**Macaca fascicularis DPYSL3, Dihydropyrimidinase like 3 [A0A2K5VTE7]**

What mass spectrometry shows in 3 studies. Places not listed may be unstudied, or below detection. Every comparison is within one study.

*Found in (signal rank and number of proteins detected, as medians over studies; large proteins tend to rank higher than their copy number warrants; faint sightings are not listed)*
* spinal cord — no. 110 of 5200 (1 study)
* cerebral cortex — no. 270 of 5300 (1 study)
* liver — no. 440 of 4300 (1 study)

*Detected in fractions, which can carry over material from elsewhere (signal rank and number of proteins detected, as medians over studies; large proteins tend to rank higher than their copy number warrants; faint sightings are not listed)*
* cerebral cortex, synaptosomes — no. 190 of 7900 (1 study)